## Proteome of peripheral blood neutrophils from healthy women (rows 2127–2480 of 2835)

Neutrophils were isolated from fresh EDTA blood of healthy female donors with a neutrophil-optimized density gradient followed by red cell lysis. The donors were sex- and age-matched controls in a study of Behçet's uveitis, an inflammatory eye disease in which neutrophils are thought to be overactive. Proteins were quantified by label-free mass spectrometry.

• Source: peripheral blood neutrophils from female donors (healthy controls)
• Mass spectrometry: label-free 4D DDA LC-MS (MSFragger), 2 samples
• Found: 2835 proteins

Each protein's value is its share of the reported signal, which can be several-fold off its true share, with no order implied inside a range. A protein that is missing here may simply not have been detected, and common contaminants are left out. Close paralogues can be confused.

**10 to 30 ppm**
• A0A4D5RAH8 Annexin
• ABAT
• ABCA13
• ABHD14B
• ABRAXAS2
• ACTG1
• ADGRE2
• AGO2
• AGPAT1
• AGPAT3
• AKAP13
• ALG2
• ANXA13
• AP3S1
• APCS
• APH1A
• API5
• APOH
• APOOL
• ARHGAP15
• ARHGAP26
• ARHGEF7
• ARL1
• ATE1
• ATIC
• ATP2C1
• ATP5IF1
• ATP6AP2
• ATP6V0A2
• B2RE74 fructose-bisphosphatase
• B3KTE6 cDNA FLJ38139 fis, clone D9
• B3KUE6 cDNA FLJ39696 fis, clone SMINT2011033, highly similar to Sorting and assembly machinery component 50 homolog
• B4DDB3 Phosphorylase b kinase regulatory subunit
• B4DG47 cDNA FLJ56967, highly similar to Adapter-relatedprotein complex 1 beta-1 subunit
• B4DHF7 cDNA FLJ50409, highly similar to Transforming acidic coiled-coil-containing protein 1
• B4DNK3 cDNA FLJ52127, highly similar to Multisynthetase complex auxiliary component p43
• B4DSZ2 cDNA FLJ50653, highly similar to Rattus norvegicus CUG triplet repeat, RNA binding protein 2 (Cugbp2), mRNA
• B4DZH6 cDNA FLJ56474, highly similar to Histone deacetylase 6
• B7Z1F1 cDNA FLJ53822, highly similar to GPI transamidase component PIG-T
• B7Z964 cDNA FLJ60222, highly similar to Homo sapiens sarcolemma associated protein (SLMAP), mRNA
• BABAM1
• BARGIN
• BCAS2
• BCAT2
• BCL7C
• BCLAF1
• BECN1
• BRK1
• BROX
• BTN2A1
• BUB3
• C1QB
• C1RL
• C2CD5
• CAPN2
• CAPRIN1
• CBR1
• CCDC93
• CCM2
• CCPG1
• CCS
• CDC40
• CDK11B
• CDK5RAP3
• CEACAM21
• CERS2
• CIAO1
• CKB
• CLIP1
• CMTM5
• COA3
• COASY
• COMMD10
• COMMD9
• COQ9
• CPS1
• CPSF1
• CRISP3
• CRYBG1
• CSDE1
• CSRP1
• CTBP2
• CTCF
• CUL4A
• CYP20A1
• CYTH4
• DAPK2
• DARS2
• DCTN3
• DDRGK1
• DENND3
• DERL1
• DGLUCY
• DGUOK
• DHODH
• DHRS4
• DIP2B
• DNAJA4
• DNAJB6
• DNPEP
• DOK3
• DRAP1
• DSP
• DSTN
• DTX3L
• DUT
• E2k
• EIF3H
• EIF3J
• EIF4B
• EIF4G1
• EIF5
• EIPR1
• ELMOD2
• EMC3
• EMC7
• ERGIC3
• ERMAP
• ESAM
• EVI2A
• EXOC3
• EXOC4
• EXOC6
• EXOSC4
• FBLL1
• FCGRT
• FEN1
• FKBP5
• FXN
• G3BP1
• GABPA
• GC
• GDAP2
• GID8
• GIMAP4
• GIT2
• GLRX5
• GNAZ
• GNB1
• GOLT1B
• GOT1
• GRAMD4
• GRK2
• GSS
• GZMK
• HDAC2
• HINT2
• HNRNPA0
• IFIT1
• IGHG3
• IKBKG
• ILVBL
• IMPA1
• IPCEF1
• ITGA5
• JCHAIN
• KDM1A
• KPNA6
• LAMTOR2
• LGALSL
• LIPA
• LMTK2
• LPIN2
• LXN
• MAN2A2
• MAP2K2
• MAP3K2
• MAPRE2
• MAT2B
• MBLAC2
• MBNL1
• MCCC1
• MCCC2
• MCEE
• MCFD2
• MCTS1
• MFSD1
• MOB1B
• MOSPD2
• MPEG1
• MTMR14
• MTX2
• MYH10
• MYL9
• MYO1G
• N4BP1
• NAA10
• NAA15
• NAE1
• NARS1
• NBAS
• NDUFA7
• NECAP2
• NHLRC2
• NHSL2
• NIT2
• NOGOC
• NRF1
• NSDHL
• NUDT4
• NUMB
• NUP133
• NUP43
• OCIAD1
• OSBP
• OXER1
• PACS1
• PAFAH1B3
• PARP10
• PCBD2
• PDHX
• PDLIM1
• PDP1
• PEAK3
• PELO
• PFAS
• PFKFB4
• PFKP
• PIGS
• PIGT
• PIK3CD
• PIK3CG
• PIK3R4
• PKM2
• PLA2G4A
• PLAU
• PLPBP
• PLXDC2
• POLR2C
• POLR2H
• PON1
• PPIL1
• PPME1
• PPP1R18
• PPP4R1
• PPT1
• PRF1
• PRKD2
• PRPS2
• PRPSAP1
• PSD4
• PTPN23
• PTPN9
• PUF60
• Q16716 Pyruvate kinase
• Q53H56 Ubiquitin carboxyl-terminal hydrolase
• Q6ZT25 Diacylglycerol kinase
• Q8NFH7 Proliferation-inducing ligand APRIL
• Q96T67 TOB3
• RAB19
• RAB6D
• RAB9A
• RABEP1
• RABL6
• RAD23A
• RANBP9
• RASA2
• RASSF5
• RBBP5
• RBBP7
• RBPJ
• REPS2
• RIGI
• RIPK1
• RIT1
• RMC1
• RNF149
• RPA1
• RPL24
• RPL26
• RPL36A
• RTRAF
• SAA4
• SBF1
• SCYL2
• SEC24C
• SEC61A1
• SEMA7A
• SERPINE2
• SFXN3
• SH3GL1
• SH3GLB2
• SIRPB2
• SKIC3
• SLC39A11
• SLC3A2
• SLIRP
• SMAP2
• SMARCB1
• SMC4
• SMIM12
• SMU1
• SNF8
• SNRPC
• SNX5
• SPNS3
• SPRYD4
• SPTLC1
• SRSF5
• STRAP
• STRIP1
• SUGT1
• SULF2
• SULT1B1
• SUPT6H
• SUSD3
• SVIL
• TACC3
• TAF15
• TBC1D1
• TBC1D15
• TBC1D24
• TBCA
• TBL1XR1
• TGM2
• TIMM44
• TIMM50
• TM6SF1
• TMEM245
• TMEM33
• TNFSF10
• TNFSF14
• TNIP2
• TOMM22
• TP53I3
• TPT1
• TRAPPC11
• TRAPPC5
• TREML1
• TRIOBP
• TSC22D4
• TUBB2A
• TUBGCP3
• U2AF1
• UBA2
• UBA7
• UBTF
• UCC1
• UCHL3
• UNC45A
• USP39
• VARS1
• VPS33B
• VPS41
• WASF2
• WASHC1
• WDR11
• WDR37
• WIPF1
• YBX1
• YY1
• ZDHHC2
• ZNF787
• ZW10